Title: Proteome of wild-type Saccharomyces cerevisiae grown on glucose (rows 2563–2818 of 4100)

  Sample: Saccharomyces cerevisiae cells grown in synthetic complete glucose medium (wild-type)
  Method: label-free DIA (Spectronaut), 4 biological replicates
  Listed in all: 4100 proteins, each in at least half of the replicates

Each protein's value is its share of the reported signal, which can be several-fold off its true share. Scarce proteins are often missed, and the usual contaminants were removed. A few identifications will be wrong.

  SOV1 (Protein SOV1, mitochondrial) [13 ppm]
  CSC1 (Calcium permeable stress-gated cation channel 1) [13 ppm]
  FMP27 (Protein FMP27, mitochondrial) [13 ppm]
  UFD4 (Ubiquitin fusion degradation protein 4) [13 ppm]
  YJU2 (Splicing factor YJU2) [13 ppm]
  SUM1 (Suppressor of mar1-1 protein) [13 ppm]
  SNF2 (Transcription regulatory protein SNF2) [13 ppm]
  SSQ1 (Iron-sulfur cluster biogenesis chaperone, mitochondrial) [13 ppm]
  NMD5 (Nonsense-mediated mRNA decay protein 5) [13 ppm]
  RTR1 (RNA polymerase II subunit B1 CTD phosphatase RTR1) [13 ppm]
  RAD26 (DNA repair and recombination protein RAD26) [13 ppm]
  RCR1 (Protein RCR1) [13 ppm]
  NAM9 (Small ribosomal subunit protein uS4m) [13 ppm]
  EMC3 (ER membrane protein complex subunit 3) [13 ppm]
  PXR1 (Protein PXR1) [13 ppm]
  RPC34 (DNA-directed RNA polymerase III subunit RPC6) [13 ppm]
  ISW2 (ISWI chromatin-remodeling complex ATPase ISW2) [13 ppm]
  ALT2 (Inactive alanine aminotransferase) [13 ppm]
  SLY41 (Uncharacterized transporter SLY41) [13 ppm]
  VPS52 (Vacuolar protein sorting-associated protein 52) [13 ppm]
  MRPL4 (Large ribosomal subunit protein uL29m) [13 ppm]
  YVC1 (Calcium channel YVC1) [13 ppm]
  SAC7 (GTPase-activating protein SAC7) [13 ppm]
  GYP8 (GTPase-activating protein GYP8) [13 ppm]
  CMK1 (Calcium/calmodulin-dependent protein kinase I) [13 ppm]
  YDR476C (Uncharacterized protein YDR476C) [13 ppm]
  MRP49 (Large ribosomal subunit protein mL61) [13 ppm]
  MRPL24 (Large ribosomal subunit protein bL28m) [13 ppm]
  SLO1 (SCOCO-like protein 1) [13 ppm]
  MET5 (Sulfite reductase [NADPH] subunit beta) [13 ppm]
  ERV15 (ER-derived vesicles protein ERV15) [13 ppm, found in 3 of 4]
  MSN4 (Zinc finger protein MSN4) [13 ppm]
  AVT7 (Vacuolar amino acid transporter 7) [13 ppm]
  MLC2 (Myosin light chain 2) [13 ppm]
  DUR1,2 (Urea amidolyase) [13 ppm]
  SEC5 (Exocyst complex component SEC5) [13 ppm]
  GPI14 (GPI mannosyltransferase 1) [13 ppm]
  IOC3 (ISWI one complex protein 3) [13 ppm]
  TLG2 (t-SNARE affecting a late Golgi compartment protein 2) [13 ppm]
  ESL2 (EST/SMG-like protein 2) [13 ppm]
  PRK1 (Actin-regulating kinase PRK1) [13 ppm]
  TAF3 (Transcription initiation factor TFIID subunit 3) [13 ppm]
  FCY2 (Purine-cytosine permease FCY2) [13 ppm]
  TRM13 (tRNA:m(4)X modification enzyme TRM13) [13 ppm]
  THO2 (THO complex subunit 2) [13 ppm]
  HSL1 (Probable serine/threonine-protein kinase HSL1) [13 ppm]
  CAC2 (Chromatin assembly factor 1 subunit B) [13 ppm]
  MIT1 (Transcriptional regulator MIT1) [13 ppm]
  TIP20 (Protein transport protein TIP20) [13 ppm]
  ORC4 (Origin recognition complex subunit 4) [13 ppm]
  IZH2 (ADIPOR-like receptor IZH2) [13 ppm]
  BDH2 (Probable diacetyl reductase [(R)-acetoin forming] 2) [13 ppm]
  YDL085C-A (SERF-like protein YDL085C-A) [13 ppm]
  YLR177W (Uncharacterized protein YLR177W) [13 ppm, found in 2 of 4]
  CIA1 (Cytosolic iron-sulfur protein assembly protein 1) [13 ppm]
  TOS7 (Uncharacterized membrane protein TOS7) [13 ppm]
  PRP4 (U4/U6 small nuclear ribonucleoprotein PRP4) [13 ppm]
  MIX14 (Mitochondrial intermembrane space cysteine motif-containing protein MIX14) [13 ppm]
  ERP5 (Protein ERP5) [13 ppm]
  RPC17 (DNA-directed RNA polymerase III subunit RPC9) [13 ppm]
  FDC1 (Ferulic acid decarboxylase 1) [13 ppm]
  RDH54 (DNA repair and recombination protein RDH54) [13 ppm]
  VPH2 (Vacuolar ATPase assembly integral membrane protein VPH2) [13 ppm]
  ASI3 (Probable ERAD-associated E3 ubiquitin-protein ligase ASI1) [13 ppm]
  CLP1 (mRNA cleavage and polyadenylation factor CLP1) [13 ppm]
  APA2 (Diadenosine 5',5'''-P1,P4-tetraphosphate phosphorylase 2) [13 ppm]
  PAI3 (Protease A inhibitor 3) [13 ppm]
  PRP28 (Pre-mRNA-splicing ATP-dependent RNA helicase PRP28) [13 ppm]
  DUN1 (DNA damage response protein kinase DUN1) [13 ppm]
  YPQ1 (Vacuolar lysine transporter YPQ1) [13 ppm]
  GEM1 (Mitochondrial Rho GTPase 1) [13 ppm]
  HEH2 (Inner nuclear membrane protein HEH2) [13 ppm]
  YHR138C (Uncharacterized protein YHR138C) [13 ppm]
  SYN8 (Syntaxin-8) [12 ppm]
  OSH2 (Oxysterol-binding protein homolog 2) [12 ppm]
  FAU1 (5-formyltetrahydrofolate cyclo-ligase) [12 ppm]
  SIR4 (Regulatory protein SIR4) [12 ppm]
  NUP100 (Nucleoporin NUP100/NSP100) [12 ppm]
  CDC50 (Phospholipid-transporting ATPase accessory subunit CDC50) [12 ppm]
  LDH1 (Lipid droplet hydrolase 1) [12 ppm]
  RFC5 (Replication factor C subunit 5) [12 ppm]
  HSH155 (U2 snRNP component HSH155) [12 ppm]
  NNR2 (ATP-dependent (S)-NAD(P)H-hydrate dehydratase) [12 ppm]
  IGO1 (mRNA stability protein IGO1) [12 ppm]
  MOD5 (tRNA dimethylallyltransferase) [12 ppm]
  SRB7 (Mediator of RNA polymerase II transcription subunit 21) [12 ppm]
  SRB4 (Mediator of RNA polymerase II transcription subunit 17) [12 ppm]
  NUT1 (Mediator of RNA polymerase II transcription subunit 5) [12 ppm]
  YBL028C (UPF0642 protein YBL028C) [12 ppm]
  RRN5 (RNA polymerase I-specific transcription initiation factor RRN5) [12 ppm]
  ARK1 (Actin-regulating kinase 1) [12 ppm]
  MHR1 (Large ribosomal subunit protein mL67) [12 ppm]
  ARP8 (Actin-like protein ARP8) [12 ppm]
  IES5 (Ino eighty subunit 5) [12 ppm]
  MTF1 (Mitochondrial transcription factor 1) [12 ppm]
  TLG1 (t-SNARE affecting a late Golgi compartment protein 1) [12 ppm]
  YJR096W (Uncharacterized oxidoreductase YJR096W) [12 ppm]
  KIC1 (Serine/threonine-protein kinase KIC1) [12 ppm]
  OSW7 (Outer spore wall protein 7) [12 ppm]
  SDH8 (Succinate dehydrogenase assembly factor 4, mitochondrial) [12 ppm]
  MED7 (Mediator of RNA polymerase II transcription subunit 7) [12 ppm]
  PTI1 (Protein PTI1) [12 ppm]
  YBL055C (Deoxyribonuclease Tat-D) [12 ppm]
  MIC27 (MICOS complex subunit MIC27) [12 ppm]
  YLR126C (Putative glutamine amidotransferase YLR126C) [12 ppm]
  MCM1 (Pheromone receptor transcription factor) [12 ppm]
  YDR061W (Uncharacterized ABC transporter ATP-binding protein YDR061W) [12 ppm]
  KAP120 (Importin beta-like protein KAP120) [12 ppm]
  FMP45 (SUR7 family protein FMP45) [12 ppm, found in 2 of 4]
  SPC42 (Spindle pole body component SPC42) [12 ppm]
  ALD3 (Aldehyde dehydrogenase [NAD(P)+] 2) [12 ppm]
  SIP1 (SNF1 protein kinase subunit beta-1) [12 ppm]
  UTP11 (U3 small nucleolar RNA-associated protein 11) [12 ppm]
  YBR238C (RNA-binding protein RMD9-like, mitochondrial) [12 ppm]
  INA22 (Inner membrane assembly complex subunit 22) [12 ppm]
  NAT3 (N-terminal acetyltransferase B complex catalytic subunit NAT3) [12 ppm]
  MRPL38 (Large ribosomal subunit protein uL14m) [12 ppm]
  RRP7 (Ribosomal RNA-processing protein 7) [12 ppm]
  PHO87 (Inorganic phosphate transporter PHO87) [12 ppm]
  COS6 (Protein COS6) [12 ppm]
  WHI5 (G1-specific transcriptional repressor WHI5) [12 ppm]
  RAV1 (Regulator of V-ATPase in vacuolar membrane protein 1) [12 ppm]
  SRS2 (ATP-dependent DNA helicase SRS2) [12 ppm]
  RUB1 (NEDD8-like protein RUB1) [12 ppm]
  TRF5 (Poly(A) RNA polymerase protein 1) [12 ppm]
  HRD3 (ERAD-associated E3 ubiquitin-protein ligase component HRD3) [12 ppm]
  ASK1 (DASH complex subunit ASK1) [12 ppm]
  PHO11/PHO12 (Acid phosphatase PHO11) [12 ppm]
  NSE3 (Non-structural maintenance of chromosome element 3) [12 ppm]
  RKM1 (Ribosomal lysine N-methyltransferase 1) [12 ppm]
  RCY1 (Recyclin-1) [12 ppm]
  PEA2 (Protein PEA2) [12 ppm]
  GSY1 (Glycogen [starch] synthase isoform 1) [12 ppm]
  PGD1 (Mediator of RNA polymerase II transcription subunit 3) [12 ppm]
  PIN4 (RNA-binding protein PIN4) [12 ppm]
  BDP1 (Transcription factor TFIIIB component B'') [12 ppm]
  YKL063C (Uncharacterized protein YKL063C) [12 ppm]
  SEG2 (Eisosome protein SEG2) [12 ppm]
  LSB5 (LAS seventeen-binding protein 5) [12 ppm]
  MRPL17 (Large ribosomal subunit protein mL46) [12 ppm]
  RSM23 (Small ribosomal subunit protein mS29) [12 ppm]
  MTR3 (Exosome complex component MTR3) [12 ppm]
  PDR1 (Transcription factor PDR1) [12 ppm]
  MIX23 (Mitochondrial intermembrane space cysteine motif-containing protein MIX23) [12 ppm]
  TRE1 (Uncharacterized protein TRE1) [12 ppm]
  CTK1 (CTD kinase subunit alpha) [12 ppm]
  IKI1 (Elongator complex protein 5) [12 ppm]
  ATG26 (Sterol 3-beta-glucosyltransferase) [12 ppm]
  UME1 (Transcriptional regulatory protein UME1) [12 ppm]
  GAL11 (Mediator of RNA polymerase II transcription subunit 15) [12 ppm]
  DEP1 (Transcriptional regulatory protein DEP1) [12 ppm]
  VPS17 (Vacuolar protein sorting-associated protein 17) [12 ppm]
  TPO5 (Polyamine transporter TPO5) [12 ppm]
  YNR034W-A (Uncharacterized protein YNR034W-A) [12 ppm]
  UBX3 (UBX domain-containing protein 3) [12 ppm]
  MCX1 (ATP-dependent clpX-like chaperone, mitochondrial) [11 ppm]
  GNT1 (Glucose N-acetyltransferase 1) [11 ppm]
  RCO1 (Transcriptional regulatory protein RCO1) [11 ppm]
  SWA2 (Auxilin-like clathrin uncoating factor SWA2) [11 ppm]
  ARO9 (Aromatic amino acid aminotransferase 2) [11 ppm]
  PSY2 (Serine/threonine-protein phosphatase 4 regulatory subunit 3) [11 ppm]
  KOG1 (Target of rapamycin complex 1 subunit KOG1) [11 ppm]
  NUT2 (Mediator of RNA polymerase II transcription subunit 10) [11 ppm]
  ECT1 (Ethanolamine-phosphate cytidylyltransferase) [11 ppm]
  YHR112C (Uncharacterized trans-sulfuration enzyme YHR112C) [11 ppm]
  FYV8 (Protein FYV8) [11 ppm]
  RAD30 (DNA polymerase eta) [11 ppm]
  GCR2 (Glycolytic genes transcriptional activator GCR2) [11 ppm]
  COG6 (Conserved oligomeric Golgi complex subunit 6) [11 ppm]
  SNF12 (Transcription regulatory protein SNF12) [11 ppm]
  PAP2 (Poly(A) RNA polymerase protein 2) [11 ppm]
  MAD1 (Spindle assembly checkpoint component MAD1) [11 ppm]
  VHS3 (Phosphopantothenoylcysteine decarboxylase subunit VHS3) [11 ppm]
  SHO1 (High osmolarity signaling protein SHO1) [11 ppm]
  ALR1 (Magnesium transporter ALR1) [11 ppm]
  RSM24 (Small ribosomal subunit protein mS35) [11 ppm]
  SGM1 (Protein SGM1) [11 ppm]
  VID30 (GID complex subunit 1) [11 ppm]
  YPP1 (Cargo-transport protein YPP1) [11 ppm]
  YDL157C (Uncharacterized protein YDL157C, mitochondrial) [11 ppm, found in 2 of 4]
  SAM37 (Sorting assembly machinery 37 kDa subunit) [11 ppm]
  RGC1 (Regulator of the glycerol channel 1) [11 ppm]
  TRZ1 (Ribonuclease Z) [11 ppm]
  VTH2 (VPS10 homolog 2) [11 ppm]
  BNA4 (Kynurenine 3-monooxygenase) [11 ppm]
  RAX1 (Bud site selection protein RAX1) [11 ppm]
  ERG29 (Ergosterol biosynthesis protein 29) [11 ppm]
  GLE1 (mRNA export factor GLE1) [11 ppm]
  LNP1 (Endoplasmic reticulum junction formation protein lunapark) [11 ppm]
  VPS53 (Vacuolar protein sorting-associated protein 53) [11 ppm]
  THP2 (THO complex subunit THP2) [11 ppm]
  CDC13 (Cell division control protein 13) [11 ppm]
  YKU80 (ATP-dependent DNA helicase II subunit 2) [11 ppm]
  MRPL3 (Large ribosomal subunit protein mL44) [11 ppm]
  SEC39 (Protein transport protein SEC39) [11 ppm]
  MRX12 (MIOREX complex component 12) [11 ppm]
  LUC7 (Protein LUC7) [11 ppm]
  TMT1 (Trans-aconitate 3-methyltransferase) [11 ppm]
  STB3 (Protein STB3) [11 ppm]
  ATF2 (Alcohol O-acetyltransferase 2) [11 ppm]
  PTR2 (Peptide transporter PTR2) [11 ppm]
  HFI1 (SAGA complex subunit HFI1) [11 ppm]
  SPT8 (SAGA complex subunit SPT8) [11 ppm]
  FUI1 (Uridine permease) [11 ppm]
  NSG2 (Protein NSG2) [11 ppm]
  VPS25 (Vacuolar protein-sorting-associated protein 25) [11 ppm, found in 3 of 4]
  VPS60 (Vacuolar protein-sorting-associated protein 60) [11 ppm]
  TY1B-PR3 (Transposon Ty1-PR3 Gag-Pol polyprotein) [11 ppm]
  GPI12 (N-acetylglucosaminyl-phosphatidylinositol de-N-acetylase) [11 ppm]
  MRPL44 (Large ribosomal subunit protein mL53) [11 ppm]
  APL3 (AP-2 complex subunit alpha) [11 ppm]
  MYO1 (Myosin-1) [11 ppm]
  RAF1 (Trans-acting factor D) [11 ppm]
  BUD7 (Bud site selection protein 7) [11 ppm]
  DAD1 (DASH complex subunit DAD1) [11 ppm]
  MIF2 (Inner kinetochore subunit MIF2) [11 ppm]
  APC9 (Anaphase-promoting complex subunit 9) [11 ppm, found in 3 of 4]
  QCR10 (Cytochrome b-c1 complex subunit 10, mitochondrial) [11 ppm]
  NAT5 (N-alpha-acetyltransferase NAT5) [11 ppm]
  FAR3 (Factor arrest protein 3) [11 ppm, found in 3 of 4]
  BOL1 (BolA-like protein 1) [11 ppm]
  YPR089W (Dilute domain-containing protein YPR089W) [11 ppm]
  MRPL36 (Large ribosomal subunit protein bL31m) [11 ppm]
  HPM1 (Histidine protein methyltransferase 1) [11 ppm]
  ATG19 (Autophagy-related protein 19) [11 ppm]
  GYP6 (GTPase-activating protein GYP6) [11 ppm]
  TDA9 (Probable transcription factor TDA9) [11 ppm]
  TRS120 (Trafficking protein particle complex II-specific subunit 120) [11 ppm]
  MET10 (Sulfite reductase [NADPH] flavoprotein component) [11 ppm]
  HYM1 (Protein HYM1) [11 ppm]
  NTE1 (Lysophospholipase NTE1) [11 ppm]
  YML119W (Uncharacterized protein YML119W) [11 ppm]
  TFB6 (General transcription and DNA repair factor IIH subunit TFB6) [11 ppm]
  SWD1 (COMPASS component SWD1) [11 ppm]
  EGO2 (Protein EGO2) [11 ppm]
  YJL049W (Uncharacterized protein YJL049W) [11 ppm]
  PEX3 (Peroxisomal biogenesis factor 3) [11 ppm]
  YNL050C (Uncharacterized protein YNL050C) [11 ppm]
  JJJ3 (Diphthamide biosynthesis protein 4) [11 ppm]
  SLG1 (Protein SLG1) [11 ppm]
  POL3 (DNA polymerase delta catalytic subunit) [11 ppm]
  YOR296W (Uncharacterized protein YOR296W) [11 ppm]
  SPP1 (COMPASS component SPP1) [11 ppm]
  SIR2 (NAD-dependent histone deacetylase SIR2) [11 ppm]
  MRPL6 (Large ribosomal subunit protein uL6m) [11 ppm]
  TOA1 (Transcription initiation factor IIA large subunit) [11 ppm]
  PEP8 (Carboxypeptidase Y-deficient protein 8) [11 ppm]
  BMT5 (25S rRNA (uridine(2634)-N(3))-methyltransferase) [11 ppm]
  PXL1 (Paxillin-like protein 1) [11 ppm]
  NTA1 (Protein N-terminal amidase) [11 ppm]
  CTO1 (Cold tolerance protein 1) [11 ppm]
  YCL012C (UPF0357 protein YCL012C) [11 ppm]
  RRM3 (ATP-dependent DNA helicase RRM3) [11 ppm, found in 3 of 4]
  YAP1801 (Clathrin coat assembly protein AP180A) [11 ppm]
  PNG1 (Peptide-N(4)-(N-acetyl-beta-glucosaminyl)asparagine amidase) [11 ppm]
  AAT1 (Aspartate aminotransferase, mitochondrial) [11 ppm]